Title: rtraf RNA transcription, translation and transport factor protein, Danio rerio

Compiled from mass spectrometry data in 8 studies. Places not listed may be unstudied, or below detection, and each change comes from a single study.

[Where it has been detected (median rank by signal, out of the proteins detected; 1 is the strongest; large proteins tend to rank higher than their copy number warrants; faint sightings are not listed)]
brain  #250 of 800 (1 study)
retina  #330 of 1300 (1 study)
PAC2 cells  #1500 of 6400 (1 study)
larval trunk  #1700 of 5700 (1 study)
liver  #1800 of 5200 (1 study)
endothelial cells  #1300 of 2000 (1 study)
embryo  #2000 of 3800 (1 study)
eye  #1700 of 2700 (1 study)